Macaca mulatta protein-ribulosamine 3-kinase (FN3KRP)

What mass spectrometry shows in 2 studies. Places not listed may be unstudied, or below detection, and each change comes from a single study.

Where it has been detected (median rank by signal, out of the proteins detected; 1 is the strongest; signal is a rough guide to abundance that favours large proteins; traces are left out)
• hypothalamus — rank 1500 of 6100 (1 study)
• pituitary gland — rank 1800 of 7200 (1 study)
• femoral vein — rank 1300 of 3300 (1 study)
• entorhinal cortex — rank 830 of 1300 (1 study)
• carotid artery — rank 1900 of 4500 (1 study)
• supramarginal gyrus — rank 2300 of 6200 (1 study)
• lung — rank 2300 of 6200 (1 study)
• hippocampus — rank 2300 of 5800 (1 study)
• femoral artery — rank 1800 of 3500 (1 study)
• superior temporal gyrus — rank 2400 of 6000 (1 study)
• adrenal gland — rank 2900 of 7100 (1 study)
• pancreas — rank 2500 of 5300 (1 study)
• cecum — rank 2800 of 6500 (1 study)
• aortic arch — rank 2600 of 4800 (1 study)
• ovary — rank 2600 of 4400 (1 study)
• frontal pole — rank 3300 of 6000 (1 study)
• kidney — rank 3300 of 5900 (1 study)
• spleen — rank 3400 of 6400 (1 study)
• thymus — rank 3600 of 6800 (1 study)
• duodenum — rank 3400 of 5900 (1 study)
• fallopian tube — rank 3500 of 6400 (1 study)
• uterus — rank 3200 of 4800 (1 study)
• stomach — rank 3800 of 6600 (1 study)